## Cer 38:1;O2

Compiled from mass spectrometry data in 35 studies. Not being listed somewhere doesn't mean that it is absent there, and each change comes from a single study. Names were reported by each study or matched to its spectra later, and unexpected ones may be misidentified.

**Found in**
• blood plasma (Homo sapiens); 8 studies
• cerebral cortex (Mus musculus); 3 studies
• blood serum (Homo sapiens); 2 studies
• blood plasma (Mus musculus); 2 studies
• feces (Mus musculus); 2 studies
• basal ganglia (Mus musculus); 2 studies
• cerebellum (Mus musculus); 2 studies
• hippocampus (Mus musculus); 2 studies
• hypothalamus (Mus musculus); 2 studies
• medulla (Mus musculus); 2 studies
• midbrain (Mus musculus); 2 studies
• olfactory bulb (Mus musculus); 2 studies
• pons (Mus musculus); 2 studies
• thalamus (Mus musculus); 2 studies
• heart (Mus musculus); 2 studies
• skeletal muscle (Danio rerio); 1 study
• MDA-MB-468 cells (Homo sapiens); 1 study
• adipocytes (Homo sapiens); 1 study
• K562 cells (Homo sapiens); 1 study
• tongue (Homo sapiens); 1 study
• jejunum lumen (Homo sapiens); 1 study
• liver (Homo sapiens); 1 study
• BE(2) cells (Homo sapiens); 1 study
• CHLA-122 cells (Homo sapiens); 1 study
• CHLA-15 cells (Homo sapiens); 1 study
• umbilical cord blood plasma (Homo sapiens); 1 study
• cord blood plasma (Homo sapiens); 1 study
• MIA PaCa-2 cells (Homo sapiens); 1 study
• frontal cortex (Homo sapiens); 1 study
• dorsolateral prefrontal cortex (Homo sapiens); 1 study
• lung airways (Mus musculus); 1 study
• leaf (Ocimum basilicum); 1 study
• blood serum (Rattus norvegicus); 1 study
• gastrocnemius muscle (Rattus norvegicus); 1 study
• heart (Rattus norvegicus); 1 study
• lung (Rattus norvegicus); 1 study
• liver (Rattus norvegicus); 1 study
• brown adipose tissue (Rattus norvegicus); 1 study
• blood plasma (Rattus norvegicus); 1 study
• optic tectum (Xenopus laevis); 1 study

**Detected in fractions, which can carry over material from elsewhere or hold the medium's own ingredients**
• blood plasma, HDL (Homo sapiens); 1 study
• frontal cortex, extracellular vesicles (Homo sapiens); 1 study

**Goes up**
• EDTA blood plasma of 10-month-old male db/db mice vs EDTA blood plasma of 10-month-old male db/m mice; db/db diabetic vs db/m control, both at daytime (ZT5): 2.1-fold (n=4)
• EDTA blood plasma of 10-month-old male db/db mice vs EDTA blood plasma of 10-month-old male db/m mice; db/db diabetic vs db/m control, both at night (ZT17): 2.6-fold (n=3)
• blood plasma of rats fed a high-fat diet; after meal vs before meal, high-fat diet: 1.5-fold (n=10)
• blood plasma of rats fed a high-fat diet vs blood plasma of rats fed a low-fat control diet; high-fat diet vs low-fat control diet, after meal: 1.6-fold (n=10)
• feces of adult C57BL/6 mice; specific-pathogen-free microbiota vs germ-free: 3.4-fold (n=6)
• human K562 cells; 1000 nM methotrexate (24 h) vs vehicle: 1.9-fold (n=10)
• human MDA-MB-468 breast cancer cells; 370 µM homocysteine for 8 h vs 100 µM methionine at 0 h: 2.4-fold (n=3)
• human MDA-MB-468 breast cancer cells; 370 µM homocysteine for 24 h vs 100 µM methionine at 0 h: 2.8-fold (n=4)
• human MDA-MB-468 breast cancer cells; 370 µM homocysteine for 48 h vs 100 µM methionine at 0 h: 2-fold (n=4)

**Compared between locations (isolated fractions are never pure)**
• brain regions of 92-week-old wild-type C57BL/6N mice; cerebellum vs cerebral cortex: 1.5-fold lower (n=16)
• Homo sapiens; cord blood vs first trimester maternal plasma: 1.8-fold lower (n=44)
• brain regions of 92-week-old wild-type C57BL/6N mice; olfactory bulb vs cerebral cortex: 1.9-fold lower (n=15)